Protein content of laser-microdissected thrombi from brown bear (Ursus arctos) FFPE tissue (1 to 178 of 536)

Thrombi were located by a pathologist in formalin-fixed, paraffin-embedded tissue sections from brown bears, cut out by laser-capture microdissection and digested for label-free mass spectrometry. Brown bears endure months of immobility during hibernation without developing venous thromboembolism, which is why their clots are of interest for comparison with human thrombi. A thrombus is a blood clot built from a fibrin mesh, platelets and trapped red and white blood cells.

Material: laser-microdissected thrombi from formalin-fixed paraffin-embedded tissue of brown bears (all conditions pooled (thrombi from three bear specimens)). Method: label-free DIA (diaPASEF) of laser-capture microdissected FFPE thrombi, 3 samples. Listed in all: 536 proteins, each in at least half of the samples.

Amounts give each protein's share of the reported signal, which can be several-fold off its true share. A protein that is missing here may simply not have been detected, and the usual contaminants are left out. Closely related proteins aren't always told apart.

* HBA1, hemoglobin subunit alpha [250000 ppm]
* LOC113248288, hemoglobin subunit beta [150000 ppm]
* LOC113246100, Histone H2A [42000 ppm]
* APOA1, apolipoprotein A-I [28000 ppm]
* LOC113246101, Histone H2B [26000 ppm]
* ALB, serum albumin isoform X1 [24000 ppm]
* VIM, vimentin [22000 ppm]
* ACTB, actin, cytoplasmic 2 [16000 ppm]
* LOC113264214, uncharacterized protein LOC113264218 [15000 ppm]
* LOC113249512, Peroxiredoxin [15000 ppm]
* BLVRB, flavin reductase (NADPH) [14000 ppm]
* FGG, fibrinogen gamma chain isoform X2 [12000 ppm]
* RPS27A, ubiquitin-40S ribosomal protein S27a [11000 ppm]
* LOC113252448, Haptoglobin [9800 ppm]
* FGA, fibrinogen alpha chain [9000 ppm]
* CAT, Catalase [8300 ppm]
* SLC4A1, Anion exchange protein [8100 ppm]
* SPTAN1, spectrin alpha chain, non-erythrocytic 1 isoform X4 [6900 ppm]
* CA1, carbonic anhydrase 1 [6400 ppm]
* FGB, fibrinogen beta chain [5000 ppm]
* LOC113249352, histone H1.4-like isoform X2 [4700 ppm]
* LOC113253952, serotransferrin-like [4700 ppm]
* GAPDH, Glyceraldehyde-3-phosphate dehydrogenase [4400 ppm]
* LOC113248414, Tubulin beta chain [4300 ppm]
* CA2, Carbonic anhydrase [4100 ppm]
* HSPA8, heat shock cognate 71 kDa protein [4000 ppm]
* PNP, Purine nucleoside phosphorylase [3600 ppm]
* VWF, von Willebrand factor [2800 ppm]
* C3, complement C3 [2800 ppm]
* MYH9, myosin-9 [2800 ppm]
* COL1A1, collagen alpha-1(I) chain isoform X1 [2700 ppm]
* EEF1A1, Elongation factor 1-alpha [2600 ppm]
* PRDX1, Peroxiredoxin [2600 ppm]
* HPX, hemopexin [2500 ppm]
* ALDOA, Fructose-bisphosphate aldolase [2500 ppm]
* YWHAE, 14-3-3 protein epsilon [2300 ppm]
* TAGLN2, Transgelin [2300 ppm]
* LOC113246281, Spectrin beta chain [2200 ppm]
* S100A6, Protein S100 [2100 ppm]
* HBM, hemoglobin subunit mu [2100 ppm, seen in 2 of 3]
* BPGM, Phosphoglycerate mutase [2100 ppm]
* LOC113264263, histone H1.5 [2100 ppm]
* SOD1, Superoxide dismutase [2100 ppm]
* PKM, Pyruvate kinase [2000 ppm]
* LOC113245319, tropomyosin alpha-3 chain isoform X1 [2000 ppm]
* ACTBL2, beta-actin-like protein 2 [2000 ppm]
* ITIH4, inter-alpha-trypsin inhibitor heavy chain H4 isoform X1 [2000 ppm]
* SPTA1, spectrin alpha chain, erythrocytic 1 [1900 ppm]
* SRI, sorcin [1900 ppm]
* LOC113257917, alpha-2-macroglobulin-like [1800 ppm]
* LOC113260332, Thioredoxin [1800 ppm]
* KRT8, keratin, type II cytoskeletal 8 [1800 ppm]
* TAGLN, Transgelin [1800 ppm]
* BLMH, Bleomycin hydrolase [1800 ppm]
* CAVIN1, caveolae-associated protein 1 [1800 ppm, seen in 2 of 3]
* PLG, Plasminogen [1800 ppm]
* GPX1, Glutathione peroxidase [1700 ppm]
* ANXA2, Annexin [1600 ppm]
* APOE, apolipoprotein E [1600 ppm]
* LOC113245565, ankyrin-1-like [1500 ppm]
* ACTA1, actin, alpha skeletal muscle [1500 ppm]
* TGM2, protein-glutamine gamma-glutamyltransferase 2 [1500 ppm]
* FN1, fibronectin isoform X4 [1500 ppm]
* KRT19, keratin, type I cytoskeletal 19 [1500 ppm]
* APOB, apolipoprotein B-100 [1400 ppm]
* LOC113244485, carbonyl reductase [1400 ppm, seen in 2 of 3]
* LOC113261187, glutathione S-transferase A3-like [1400 ppm]
* CENPJ, centromere protein J [1400 ppm]
* COL1A2, collagen alpha-2(I) chain [1300 ppm]
* ENO1, alpha-enolase [1300 ppm]
* PSMC1, 26S proteasome regulatory subunit 4 [1300 ppm]
* GCLM, glutamate--cysteine ligase regulatory subunit [1300 ppm]
* ANXA5, Annexin [1300 ppm]
* LMNA, lamin [1300 ppm]
* FLNA, filamin-A isoform X2 [1200 ppm]
* MYL6, myosin light polypeptide 6 isoform X1 [1200 ppm]
* LOC113267312, alpha-1-antitrypsin-like [1200 ppm]
* LYZ, Lysozyme [1200 ppm]
* VCL, vinculin isoform X2 [1100 ppm]
* TKT, transketolase [1100 ppm]
* LOC113250431, Tubulin alpha chain [1100 ppm]
* LOC113265643, Nucleoside diphosphate kinase [1100 ppm]
* TPM4, tropomyosin alpha-4 chain isoform X4 [1100 ppm]
* LOC113247645, plectin-like isoform X5 [1100 ppm]
* DSP, desmoplakin isoform X1 [1100 ppm]
* LOC113245566, ankyrin-1-like [1100 ppm]
* VCP, transitional endoplasmic reticulum ATPase [1100 ppm]
* ALDH2, aldehyde dehydrogenase, mitochondrial [1100 ppm]
* ATP5F1A, ATP synthase subunit alpha [1000 ppm]
* PARK7, protein/nucleic acid deglycase DJ-1 isoform X2 [1000 ppm]
* HSPB1, heat shock protein beta-1 [990 ppm]
* LOC113243734, complement C4-A-like [990 ppm]
* AHCY, Adenosylhomocysteinase [960 ppm]
* ELANE, neutrophil elastase [960 ppm]
* LOC113245348, protein S100-A12-like [960 ppm]
* ARG1, Arginase [940 ppm]
* ACP1, low molecular weight phosphotyrosine protein phosphatase isoform X2 [930 ppm]
* WDR1, WD repeat-containing protein 1 [930 ppm]
* EHD2, EH domain-containing protein 2 [920 ppm]
* TLN1, talin-1 isoform X2 [920 ppm]
* LDHB, L-lactate dehydrogenase [910 ppm]
* ATP5F1B, ATP synthase subunit beta [910 ppm]
* C1QB, complement C1q subcomponent subunit B [900 ppm]
* SERPINA3, alpha-1-antichymotrypsin isoform X2 [890 ppm]
* AOC2, Amine oxidase [880 ppm]
* LOC113247060, immunoglobulin lambda-like polypeptide 5 [880 ppm]
* PSMC4, 26S proteasome regulatory subunit 6B [870 ppm, seen in 2 of 3]
* C4BPA, C4b-binding protein alpha chain [870 ppm]
* TPI1, Triosephosphate isomerase [860 ppm]
* C5, complement C5 isoform X2 [860 ppm]
* LGALS1, Galectin [850 ppm]
* PSMA3, Proteasome subunit alpha type [820 ppm]
* CARHSP1, calcium-regulated heat-stable protein 1 [820 ppm]
* C9, complement component C9 isoform X1 [820 ppm]
* CALM1, Calmodulin [820 ppm]
* EPB41, protein 4.1 isoform X3 [800 ppm]
* PGK1, Phosphoglycerate kinase [800 ppm]
* HAL, Histidine ammonia-lyase [790 ppm, seen in 2 of 3]
* YWHAB, 14-3-3 protein beta/alpha [780 ppm]
* CLU, Clusterin [780 ppm]
* LOC113245567, ankyrin-1-like [780 ppm]
* LOC113267145, uncharacterized protein LOC113267145 [770 ppm]
* ASRGL1, isoaspartyl peptidase/L-asparaginase [770 ppm]
* RPL6, 60S ribosomal protein L6 [770 ppm, seen in 2 of 3]
* LOC113265126, L-lactate dehydrogenase [760 ppm]
* PSMA4, Proteasome subunit alpha type [760 ppm]
* ANXA7, Annexin [750 ppm]
* HSPA5, endoplasmic reticulum chaperone BiP [740 ppm]
* ARHGDIA, rho GDP-dissociation inhibitor 1 [730 ppm]
* LOC113241692, NADH-cytochrome b5 reductase [730 ppm]
* TTR, Transthyretin [720 ppm, seen in 2 of 3]
* GMPR2, GMP reductase [720 ppm]
* CAPN1, calpain-1 catalytic subunit [710 ppm]
* ACTN4, alpha-actinin-4 isoform X4 [710 ppm]
* SERPINC1, antithrombin-III isoform X1 [710 ppm]
* HSP90AA1, heat shock protein HSP 90-alpha [710 ppm]
* AGER, advanced glycosylation end product-specific receptor [710 ppm, seen in 2 of 3]
* AQP1, aquaporin-1 [700 ppm]
* EPB42, erythrocyte membrane protein band 4.2 [700 ppm]
* PPIA, Peptidyl-prolyl cis-trans isomerase [700 ppm]
* ADIPOQ, adiponectin [690 ppm]
* LOC113250233, plectin-like [680 ppm, seen in 2 of 3]
* YOD1, ubiquitin thioesterase OTU1 [680 ppm]
* AHSG, alpha-2-HS-glycoprotein isoform X2 [670 ppm]
* DMTN, dematin isoform X2 [670 ppm]
* GDI2, Rab GDP dissociation inhibitor [670 ppm]
* EZR, ezrin [670 ppm]
* CSRP1, cysteine and glycine-rich protein 1 [660 ppm]
* CFL1, cofilin-1 [660 ppm]
* STOM, erythrocyte band 7 integral membrane protein [650 ppm]
* C1QA, complement C1q subcomponent subunit A [640 ppm]
* PDIA3, Protein disulfide-isomerase [640 ppm]
* RAN, GTP-binding nuclear protein Ran [630 ppm]
* PTGIS, Prostacyclin synthase [620 ppm, seen in 2 of 3]
* SELENBP1, methanethiol oxidase isoform X1 [610 ppm]
* EIF5A, Eukaryotic translation initiation factor 5A [610 ppm]
* ANXA1, Annexin [600 ppm]
* AKR1A1, alcohol dehydrogenase [600 ppm]
* LOC113250195, heat shock 70 kDa protein 1 [600 ppm]
* TPT1, translationally-controlled tumor protein isoform X2 [590 ppm]
* LOC113241797, histone H1.0 [590 ppm, seen in 2 of 3]
* PFN1, Profilin [570 ppm]
* S100A10, protein S100-A10 [570 ppm, seen in 2 of 3]
* TPM1, tropomyosin alpha-1 chain isoform X17 [570 ppm]
* HRG, histidine-rich glycoprotein [560 ppm]
* HNRNPA2B1, heterogeneous nuclear ribonucleoproteins A2/B1 isoform X3 [560 ppm]
* LOC113253526, cytochrome b5 isoform X2 [560 ppm]
* HSP90B1, endoplasmin [550 ppm]
* JCHAIN, immunoglobulin J chain [550 ppm]
* GSN, gelsolin isoform X3 [550 ppm]
* CAVIN2, caveolae-associated protein 2 [540 ppm]
* LOC113246307, C-1-tetrahydrofolate synthase, cytoplasmic [540 ppm]
* LOC113242901, ras-related protein Rab-11A-like [530 ppm]
* GLO1, Lactoylglutathione lyase [530 ppm]
* LOC113257653, Tubulin alpha chain [530 ppm]
* APEH, acylamino-acid-releasing enzyme [520 ppm]
* PA2G4, proliferation-associated protein 2G4 [510 ppm]
* CRIP1, cysteine-rich protein 1 [510 ppm]

Red cell proteins lead the list, with hemoglobin alpha and beta, band 3 anion exchanger, carbonic anhydrase 1 and erythrocyte spectrin all prominent, alongside the three fibrinogen chains that form the fibrin mesh. Platelet markers such as von Willebrand factor and glycoprotein Ib beta are present but rank below the hemoglobins and the fibrinogen chains. Many bear proteins carry only locus identifiers, and formalin fixation together with nearby vessel wall or tissue caught during microdissection can affect what is recovered.